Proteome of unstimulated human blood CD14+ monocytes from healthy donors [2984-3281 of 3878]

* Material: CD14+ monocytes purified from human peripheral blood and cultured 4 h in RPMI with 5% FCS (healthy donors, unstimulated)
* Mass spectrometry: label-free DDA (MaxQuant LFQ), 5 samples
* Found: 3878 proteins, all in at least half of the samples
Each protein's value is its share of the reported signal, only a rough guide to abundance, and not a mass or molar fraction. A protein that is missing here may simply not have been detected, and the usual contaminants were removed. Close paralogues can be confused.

CLCC1 (Chloride channel CLIC-like protein 1): 5.3 ppm; PNKD (Probable thioesterase PNKD): 5.3 ppm; TRIOBP (TRIO and F-actin-binding protein): 5.3 ppm; CRNKL1 (Crooked neck-like protein 1): 5.3 ppm; MTCH2 (Mitochondrial carrier homolog 2): 5.3 ppm; TAF4 (Transcription initiation factor TFIID subunit 4): 5.3 ppm; CGAS (Cyclic GMP-AMP synthase): 5.3 ppm, found in 4 of 5; NFS1 (Cysteine desulfurase): 5.3 ppm; WDR81 (WD repeat-containing protein 81): 5.3 ppm.
PRPF38A (Pre-mRNA-splicing factor 38A): 5.3 ppm; INTS3 (Integrator complex subunit 3): 5.3 ppm; TBCE (Tubulin-specific chaperone E): 5.3 ppm; MICU1 (Calcium uptake protein 1, mitochondrial): 5.3 ppm; RRP8 (Ribosomal RNA-processing protein 8): 5.2 ppm; GATAD2B (Transcriptional repressor p66-beta): 5.2 ppm; Mgu (Uroporphyrinogen-III synthase): 5.2 ppm; GP1BA (Platelet glycoprotein Ib alpha chain): 5.2 ppm, found in 4 of 5; EPHX1 (Epoxide hydrolase 1): 5.2 ppm.
MSH6 (DNA mismatch repair protein Msh6): 5.2 ppm, found in 4 of 5; VPS51 (Vacuolar protein sorting-associated protein 51 homolog): 5.2 ppm; PLEKHA2 (Pleckstrin homology domain-containing family A member 2): 5.2 ppm; RABGGTA (Geranylgeranyl transferase type-2 subunit alpha): 5.2 ppm; PPCS (Phosphopantothenate--cysteine ligase): 5.2 ppm, found in 4 of 5; CUL3 (Cullin-3): 5.2 ppm; RECQL (ATP-dependent DNA helicase Q1): 5.2 ppm; MRPS14 (Small ribosomal subunit protein uS14m): 5.2 ppm; CRTC3 (CREB-regulated transcription coactivator 3): 5.2 ppm.
PELP1 (Proline-, glutamic acid- and leucine-rich protein 1): 5.2 ppm; GMPR2 (GMP reductase 2): 5.2 ppm; DOCK5 (Dedicator of cytokinesis protein 5): 5.2 ppm; STRN3 (Striatin-3): 5.2 ppm; COMP (Cartilage oligomeric matrix protein): 5.1 ppm, found in 3 of 5; UBE2G2 (Ubiquitin-conjugating enzyme E2 G2): 5.1 ppm; USF1 (Upstream stimulatory factor 1): 5.1 ppm; SLC35A4 (SLC35A4 upstream open reading frame protein): 5.1 ppm; PGAM5 (Serine/threonine-protein phosphatase PGAM5, mitochondrial): 5.1 ppm, found in 4 of 5.
POP1 (Ribonucleases P/MRP protein subunit POP1): 5.1 ppm; BZW2 (eIF5-mimic protein 1): 5.1 ppm; POLD1 (DNA polymerase delta catalytic subunit): 5.1 ppm; KLF4 (Krueppel-like factor 4): 5.1 ppm, found in 4 of 5; UBE4A (Ubiquitin conjugation factor E4 A): 5.1 ppm; GAPT (Protein GAPT): 5.1 ppm, found in 4 of 5; NME3 (Nucleoside diphosphate kinase 3): 5.1 ppm; TNIP2 (TNFAIP3-interacting protein 2): 5.1 ppm; NPTN (Neuroplastin): 5 ppm, found in 4 of 5.
MAGED2 (Melanoma-associated antigen D2): 5 ppm, found in 4 of 5; HLA-F (HLA class I histocompatibility antigen, alpha chain F): 5 ppm; DPP7 (Dipeptidyl peptidase 2): 5 ppm; CCDC97 (Coiled-coil domain-containing protein 97): 5 ppm; BAK1 (Bcl-2 homologous antagonist/killer): 5 ppm; PTCD3 (Small ribosomal subunit protein mS39): 5 ppm; EMC3 (ER membrane protein complex subunit 3): 5 ppm; PPP2CB (Serine/threonine-protein phosphatase 2A catalytic subunit beta isoform): 5 ppm; MTRES1 (Mitochondrial transcription rescue factor 1): 5 ppm.
GLE1 (mRNA export factor GLE1): 5 ppm, found in 3 of 5; TBK1 (Serine/threonine-protein kinase TBK1): 5 ppm; TSC2 (Tuberin): 5 ppm; NOMO1 (BOS complex subunit NOMO1): 5 ppm; WDFY4 (WD repeat- and FYVE domain-containing protein 4): 5 ppm, found in 4 of 5; LPGAT1 (Acyl-CoA:lysophosphatidylglycerol acyltransferase 1): 5 ppm, found in 4 of 5; OSGEP (tRNA N6-adenosine threonylcarbamoyltransferase): 5 ppm; ACOT8 (Acyl-coenzyme A thioesterase 8): 5 ppm, found in 4 of 5; NUDT3 (Diphosphoinositol polyphosphate phosphohydrolase 1): 5 ppm, found in 4 of 5.
ZC3H13 (Zinc finger CCCH domain-containing protein 13): 5 ppm; TIMM50 (Mitochondrial import inner membrane translocase subunit TIM50): 4.9 ppm; NDUFC2/NDUFC2-KCTD14 (NADH dehydrogenase [ubiquinone] 1 subunit C2): 4.9 ppm, found in 3 of 5; PAG1 (Phosphoprotein associated with glycosphingolipid-enriched microdomains 1): 4.9 ppm; ATF1 (Cyclic AMP-dependent transcription factor ATF-1): 4.9 ppm; SMIM20 (Small integral membrane protein 20): 4.9 ppm, found in 4 of 5; NUP205 (Nuclear pore complex protein Nup205): 4.9 ppm, found in 4 of 5; C11orf98 (Uncharacterized protein C11orf98): 4.9 ppm; MRPS30 (Large ribosomal subunit protein mL65): 4.9 ppm, found in 4 of 5.
ATXN1 (Ataxin-1): 4.9 ppm; RB1 (Retinoblastoma-associated protein): 4.9 ppm; ZDHHC20 (Palmitoyltransferase ZDHHC20): 4.9 ppm; PLEKHF2 (Pleckstrin homology domain-containing family F member 2): 4.9 ppm; CNOT3 (CCR4-NOT transcription complex subunit 3): 4.9 ppm; ZBTB7A (Zinc finger and BTB domain-containing protein 7A): 4.9 ppm; CERS2 (Ceramide synthase 2): 4.9 ppm, found in 4 of 5; RTF2 (Replication termination factor 2): 4.9 ppm; PHACTR2 (Phosphatase and actin regulator 2): 4.9 ppm, found in 4 of 5.
ECI2 (Enoyl-CoA delta isomerase 2): 4.9 ppm; RAP1GAP2 (Rap1 GTPase-activating protein 2): 4.9 ppm; CYB5R4 (Cytochrome b5 reductase 4): 4.9 ppm; BNIP2 (BCL2/adenovirus E1B 19 kDa protein-interacting protein 2): 4.9 ppm; TBC1D10C (Carabin): 4.9 ppm, found in 4 of 5; CSF2RA (Granulocyte-macrophage colony-stimulating factor receptor subunit alpha): 4.8 ppm; MICALL1 (MICAL-like protein 1): 4.8 ppm; XPC (DNA repair protein complementing XP-C cells): 4.8 ppm; CARD6 (Caspase recruitment domain-containing protein 6): 4.8 ppm.
APLP2 (Amyloid beta precursor like protein 2): 4.8 ppm; RNF113A (E3 ubiquitin-protein ligase RNF113A): 4.8 ppm, found in 4 of 5; TBC1D13 (TBC1 domain family member 13): 4.8 ppm; CHCHD2P9/CHCHD2 (Putative coiled-coil-helix-coiled-coil-helix domain-containing protein CHCHD2P9, mitochondrial): 4.8 ppm, found in 4 of 5; EXOC8 (Exocyst complex component 8): 4.8 ppm; MBP (Myelin basic protein): 4.8 ppm; AARS2 (Alanine--tRNA ligase, mitochondrial): 4.8 ppm; MRTO4 (mRNA turnover protein 4 homolog): 4.8 ppm; SAP30BP (SAP30-binding protein): 4.8 ppm.
MAK16 (Protein MAK16 homolog): 4.8 ppm, found in 4 of 5; DNAJC10 (DnaJ homolog subfamily C member 10): 4.8 ppm; MRPL2 (Large ribosomal subunit protein uL2m): 4.8 ppm; NFKB2 (Nuclear factor NF-kappa-B p100 subunit): 4.7 ppm; SLC9A6 (Sodium/hydrogen exchanger 6): 4.7 ppm, found in 4 of 5; SPAG7 (Sperm-associated antigen 7): 4.7 ppm; SS18 (Protein SSXT): 4.7 ppm; RABGEF1 (Rab5 GDP/GTP exchange factor): 4.7 ppm, found in 4 of 5; PBRM1 (Protein polybromo-1): 4.7 ppm.
TPK1 (Thiamine pyrophosphokinase 1): 4.7 ppm, found in 4 of 5; ARID1B (AT-rich interactive domain-containing protein 1B): 4.7 ppm; ENDOD1 (Endonuclease domain-containing 1 protein): 4.7 ppm; PCIF1 (mRNA (2'-O-methyladenosine-N(6)-)-methyltransferase): 4.7 ppm; MT-CO1 (Cytochrome c oxidase subunit 1): 4.7 ppm, found in 3 of 5; FHIP2A (FHF complex subunit HOOK interacting protein 2A): 4.7 ppm; RNF2 (E3 ubiquitin-protein ligase RING2): 4.7 ppm, found in 4 of 5; CPSF1 (Cleavage and polyadenylation specificity factor subunit 1): 4.7 ppm, found in 4 of 5; MCTS1 (Malignant T-cell-amplified sequence 1): 4.6 ppm, found in 4 of 5.
MRPS7 (Small ribosomal subunit protein uS7m): 4.6 ppm, found in 4 of 5; SNX17 (Sorting nexin-17): 4.6 ppm; NUP62 (Nuclear pore glycoprotein p62): 4.6 ppm, found in 4 of 5; NUP133 (Nuclear pore complex protein Nup133): 4.6 ppm, found in 4 of 5; HMBS (Porphobilinogen deaminase): 4.6 ppm; TTC4 (Tetratricopeptide repeat protein 4): 4.6 ppm; C1orf174 (UPF0688 protein C1orf174): 4.6 ppm, found in 4 of 5; YIF1B (Protein YIF1B): 4.6 ppm, found in 3 of 5; RRAGC/RRAGD (Ras-related GTP-binding protein C): 4.6 ppm, found in 4 of 5.
ANKLE2 (Ankyrin repeat and LEM domain-containing protein 2): 4.6 ppm, found in 4 of 5; RNF13 (E3 ubiquitin-protein ligase RNF13): 4.6 ppm; CLCN7 (H(+)/Cl(-) exchange transporter 7): 4.6 ppm; KRI1 (Protein KRI1 homolog): 4.6 ppm, found in 4 of 5; EXOSC4 (Exosome complex component RRP41): 4.6 ppm; STRIP1 (Striatin-interacting protein 1): 4.6 ppm; SCN9A (Sodium channel protein type 9 subunit alpha): 4.6 ppm; IPCEF1/CNK3/IPCEF1 (Interactor protein for cytohesin exchange factors 1): 4.6 ppm; SNRNP27 (U4/U6.U5 small nuclear ribonucleoprotein 27 kDa protein): 4.6 ppm.
MZT2A/MZT2B (Mitotic-spindle organizing protein 2A): 4.6 ppm, found in 4 of 5; SIPA1L1 (Signal-induced proliferation-associated 1-like protein 1): 4.6 ppm, found in 4 of 5; CIB1 (Calcium and integrin-binding protein 1): 4.6 ppm; DYNC1LI2 (Cytoplasmic dynein 1 light intermediate chain 2): 4.6 ppm; SIGLEC7 (Sialic acid-binding Ig-like lectin 7): 4.6 ppm; TMEM192 (Transmembrane protein 192): 4.6 ppm, found in 4 of 5; AP2B1 (AP-2 complex subunit beta): 4.6 ppm; CHKB (Choline/ethanolamine kinase): 4.5 ppm; MVB12A (Multivesicular body subunit 12A): 4.5 ppm.
DIP2B (Disco-interacting protein 2 homolog B): 4.5 ppm; IFIT5 (Interferon-induced protein with tetratricopeptide repeats 5): 4.5 ppm; GBP4 (Guanylate-binding protein 4): 4.5 ppm, found in 4 of 5; ARHGAP31 (Rho GTPase-activating protein 31): 4.5 ppm; FNTB (Protein farnesyltransferase subunit beta): 4.5 ppm, found in 4 of 5; CMAS (N-acylneuraminate cytidylyltransferase): 4.5 ppm, found in 3 of 5; MEAK7 (MTOR-associated protein MEAK7): 4.5 ppm; SLC9A9 (Sodium/hydrogen exchanger 9): 4.5 ppm; MSH2 (DNA mismatch repair protein Msh2): 4.5 ppm.
CHD1 (Chromodomain-helicase-DNA-binding protein 1): 4.5 ppm; SYAP1 (Synapse-associated protein 1): 4.5 ppm; INF2 (Inverted formin-2): 4.5 ppm; MRPS35 (Small ribosomal subunit protein mS35): 4.5 ppm, found in 4 of 5; MEF2D (Myocyte-specific enhancer factor 2D): 4.5 ppm; NDUFA1 (NADH dehydrogenase [ubiquinone] 1 alpha subcomplex subunit 1): 4.5 ppm, found in 3 of 5; AARSD1 (Alanyl-tRNA editing protein Aarsd1): 4.5 ppm; IPO9 (Importin-9): 4.5 ppm; TTC9C (Tetratricopeptide repeat protein 9C): 4.5 ppm.
SPEN (Msx2-interacting protein): 4.4 ppm; SCIMP (SLP adapter and CSK-interacting membrane protein): 4.4 ppm, found in 4 of 5; GSTZ1 (Maleylacetoacetate isomerase): 4.4 ppm; ATM (Serine-protein kinase ATM): 4.4 ppm; MINK1 (Misshapen-like kinase 1): 4.4 ppm, found in 4 of 5; NADK2 (NAD kinase 2, mitochondrial): 4.4 ppm; NIPSNAP1 (Protein NipSnap homolog 1): 4.4 ppm; ABHD16A (Phosphatidylserine lipase ABHD16A): 4.4 ppm; UBE3A (Ubiquitin-protein ligase E3A): 4.4 ppm.
HSF1 (Heat shock factor protein 1): 4.4 ppm; TRPV2 (Transient receptor potential cation channel subfamily V member 2): 4.4 ppm; GLIPR1 (Glioma pathogenesis-related protein 1): 4.4 ppm; COG4 (Conserved oligomeric Golgi complex subunit 4): 4.4 ppm; GTF3C1 (General transcription factor 3C polypeptide 1): 4.4 ppm; BAG4 (BAG family molecular chaperone regulator 4): 4.4 ppm; RIPOR2 (Rho family-interacting cell polarization regulator 2): 4.4 ppm; GLA (Alpha-galactosidase A): 4.4 ppm; DOHH (Deoxyhypusine hydroxylase): 4.3 ppm.
CTDSP1 (Carboxy-terminal domain RNA polymerase II polypeptide A small phosphatase 1): 4.3 ppm; PAPSS2 (Bifunctional 3'-phosphoadenosine 5'-phosphosulfate synthase 2): 4.3 ppm; CCDC86 (Coiled-coil domain-containing protein 86): 4.3 ppm, found in 4 of 5; SEPTIN11 (Septin-11): 4.3 ppm; ATRX (Transcriptional regulator ATRX): 4.3 ppm; H6PD (GDH/6PGL endoplasmic bifunctional protein): 4.3 ppm; DAGLB (Diacylglycerol lipase-beta): 4.3 ppm; OGFRL1 (Opioid growth factor receptor-like protein 1): 4.3 ppm; DAZAP2 (DAZ-associated protein 2): 4.3 ppm, found in 3 of 5.
TGFB1 (Transforming growth factor beta-1 proprotein): 4.3 ppm, found in 4 of 5; Cul1 (Cullin-1): 4.3 ppm; KIF13A (Kinesin-like protein KIF13A): 4.3 ppm, found in 4 of 5; TANK (TRAF family member-associated NF-kappa-B activator): 4.3 ppm, found in 4 of 5; AQR (RNA helicase aquarius): 4.3 ppm, found in 4 of 5; C19orf25 (UPF0449 protein C19orf25): 4.3 ppm; FAF1 (FAS-associated factor 1): 4.3 ppm; SLC16A3 (Monocarboxylate transporter 4): 4.3 ppm; SMG1 (Serine/threonine-protein kinase SMG1): 4.3 ppm, found in 4 of 5.
MTPAP (Poly(A) RNA polymerase, mitochondrial): 4.2 ppm, found in 4 of 5; BRCC3 (Lys-63-specific deubiquitinase BRCC36): 4.2 ppm; DHX29 (ATP-dependent RNA helicase DHX29): 4.2 ppm, found in 4 of 5; AGL (Glycogen debranching enzyme): 4.2 ppm; POGLUT1 (Protein O-glucosyltransferase 1): 4.2 ppm; VPS37C (Vacuolar protein sorting-associated protein 37C): 4.2 ppm, found in 4 of 5; HGFAC (Hepatocyte growth factor activator serine protease): 4.2 ppm, found in 4 of 5; SRC (Proto-oncogene tyrosine-protein kinase Src): 4.2 ppm; PPME1 (Protein phosphatase methylesterase 1): 4.2 ppm, found in 4 of 5.
ALG5 (Dolichyl-phosphate beta-glucosyltransferase): 4.2 ppm; LYRM7 (Complex III assembly factor LYRM7): 4.2 ppm; VPS53 (Vacuolar protein sorting-associated protein 53 homolog): 4.2 ppm; DNAJB12 (DnaJ homolog subfamily B member 12): 4.2 ppm; RIDA (2-iminobutanoate/2-iminopropanoate deaminase): 4.2 ppm, found in 4 of 5; PIK3C3 (Phosphatidylinositol 3-kinase catalytic subunit type 3): 4.2 ppm; PDK3 ([Pyruvate dehydrogenase (acetyl-transferring)] kinase isozyme 3, mitochondrial): 4.2 ppm; NLN (Neurolysin, mitochondrial): 4.2 ppm; EIF2D (Eukaryotic translation initiation factor 2D): 4.2 ppm.
CPNE2 (Copine-2): 4.2 ppm; LAMP2 (Lysosome-associated membrane glycoprotein 2): 4.2 ppm; ACSF2 (Medium-chain acyl-CoA ligase ACSF2, mitochondrial): 4.2 ppm; BCKDHA (2-oxoisovalerate dehydrogenase subunit alpha, mitochondrial): 4.2 ppm; ANKS1A (Ankyrin repeat and SAM domain-containing protein 1A): 4.2 ppm; TAF6 (Transcription initiation factor TFIID subunit 6): 4.2 ppm, found in 3 of 5; GTF3C5 (General transcription factor 3C polypeptide 5): 4.2 ppm; HDAC10 (Polyamine deacetylase HDAC10): 4.2 ppm, found in 4 of 5; PPP2R5E (Serine/threonine-protein phosphatase 2A 56 kDa regulatory subunit epsilon isoform): 4.2 ppm.
SLC25A46 (Mitochondrial outer membrane protein SLC25A46): 4.2 ppm, found in 4 of 5; LAMTOR4 (Ragulator complex protein LAMTOR4): 4.1 ppm; PITHD1 (PITH domain-containing protein 1): 4.1 ppm; UBAP2 (Ubiquitin-associated protein 2): 4.1 ppm; DNTTIP1 (Deoxynucleotidyltransferase terminal-interacting protein 1): 4.1 ppm; SSNA1 (Microtubule nucleation factor SSNA1): 4.1 ppm; TMED2 (Transmembrane emp24 domain-containing protein 2): 4.1 ppm; PLD3 (5'-3' exonuclease PLD3): 4.1 ppm, found in 4 of 5; OAT (Ornithine aminotransferase, mitochondrial): 4.1 ppm.
DHX8 (ATP-dependent RNA helicase DHX8): 4.1 ppm; ERCC5 (DNA excision repair protein ERCC-5): 4.1 ppm; EML2 (Echinoderm microtubule-associated protein-like 2): 4.1 ppm, found in 4 of 5; NRBF2 (Nuclear receptor-binding factor 2): 4.1 ppm, found in 4 of 5; DTD1 (D-aminoacyl-tRNA deacylase 1): 4.1 ppm; PRKAB1 (5'-AMP-activated protein kinase subunit beta-1): 4.1 ppm, found in 4 of 5; GNL1 (Guanine nucleotide-binding protein-like 1): 4.1 ppm; RAB34 (Ras-related protein Rab-34): 4.1 ppm; TLR8 (Toll-like receptor 8): 4.1 ppm, found in 4 of 5.
EMC1 (ER membrane protein complex subunit 1): 4.1 ppm, found in 4 of 5; POLR1C (DNA-directed RNA polymerases I and III subunit RPAC1): 4.1 ppm; MTA1 (Metastasis-associated protein MTA1): 4.1 ppm, found in 4 of 5; MOSPD2 (Motile sperm domain-containing protein 2): 4 ppm; FRMD8 (FERM domain-containing protein 8): 4 ppm; UBA3 (NEDD8-activating enzyme E1 catalytic subunit): 4 ppm; EGLN1 (Egl nine homolog 1): 4 ppm, found in 4 of 5; ZFYVE19 (Abscission/NoCut checkpoint regulator): 4 ppm; MRPL14 (Large ribosomal subunit protein uL14m): 4 ppm.
ARHGEF40 (Rho guanine nucleotide exchange factor 40): 4 ppm; RHBDD1 (Rhomboid-related protein 4): 4 ppm, found in 4 of 5; BYSL (Bystin): 4 ppm; AGTPBP1 (Cytosolic carboxypeptidase 1): 4 ppm; EXOC5 (Exocyst complex component 5): 4 ppm; TAPBPL (Tapasin-related protein): 4 ppm; SNX4 (Sorting nexin-4): 4 ppm; MRPL28 (Large ribosomal subunit protein bL28m): 4 ppm, found in 4 of 5; BDH2 (Dehydrogenase/reductase SDR family member 6): 4 ppm, found in 4 of 5.
GGACT (Gamma-glutamylaminecyclotransferase): 4 ppm, found in 3 of 5; NOTCH2 (Neurogenic locus notch homolog protein 2): 4 ppm, found in 4 of 5; IL18 (Interleukin-18): 4 ppm; ZBTB7B (Zinc finger and BTB domain-containing protein 7B): 4 ppm, found in 3 of 5; PDE4DIP (Myomegalin): 4 ppm; LACTB2 (Endoribonuclease LACTB2): 4 ppm; CD99L2 (CD99 antigen-like protein 2): 4 ppm, found in 3 of 5; SAMM50 (Sorting and assembly machinery component 50 homolog): 4 ppm, found in 4 of 5; HDAC4 (Histone deacetylase 4): 4 ppm, found in 4 of 5.
MEPCE (7SK snRNA methylphosphate capping enzyme): 4 ppm, found in 4 of 5; UBFD1 (Ubiquitin domain-containing protein UBFD1): 4 ppm; JAK2 (Tyrosine-protein kinase JAK2): 3.9 ppm, found in 4 of 5; CYTH4 (Cytohesin-4): 3.9 ppm, found in 4 of 5; USE1 (Vesicle transport protein USE1): 3.9 ppm; POLE4 (DNA polymerase epsilon subunit 4): 3.9 ppm; SURF1 (Surfeit locus protein 1): 3.9 ppm; NR2C2 (Nuclear receptor subfamily 2 group C member 2): 3.9 ppm; B4DLN1 (Mitochondrial dicarboxylate carrier): 3.9 ppm, found in 4 of 5.
RSF1 (Remodeling and spacing factor 1): 3.9 ppm; VPS26B (Vacuolar protein sorting-associated protein 26B): 3.9 ppm, found in 3 of 5; RIPK2 (Receptor-interacting serine/threonine-protein kinase 2): 3.9 ppm, found in 3 of 5; EXOSC5 (Exosome complex component RRP46): 3.9 ppm, found in 4 of 5; AP4E1 (AP-4 complex subunit epsilon-1): 3.9 ppm, found in 3 of 5; RRP9 (U3 small nucleolar RNA-interacting protein 2): 3.9 ppm; DDX41 (Probable ATP-dependent RNA helicase DDX41): 3.9 ppm; FECH (Ferrochelatase, mitochondrial): 3.9 ppm; DSN1 (Kinetochore-associated protein DSN1 homolog): 3.9 ppm.
SP2 (Transcription factor Sp2): 3.9 ppm; ZMYND8 (MYND-type zinc finger-containing chromatin reader ZMYND8): 3.9 ppm; SYNJ1 (Synaptojanin-1): 3.8 ppm; RAB27B (Ras-related protein Rab-27B): 3.8 ppm, found in 4 of 5; NUDT1 (Oxidized purine nucleoside triphosphate hydrolase): 3.8 ppm; AAMDC (Mth938 domain-containing protein): 3.8 ppm; EXOC2 (Exocyst complex component 2): 3.8 ppm; PM20D2 (Xaa-Arg dipeptidase): 3.8 ppm, found in 4 of 5; STT3B (Dolichyl-diphosphooligosaccharide--protein glycosyltransferase subunit STT3B): 3.8 ppm.
PSMB3 (Proteasome subunit beta type-3): 3.8 ppm, found in 4 of 5.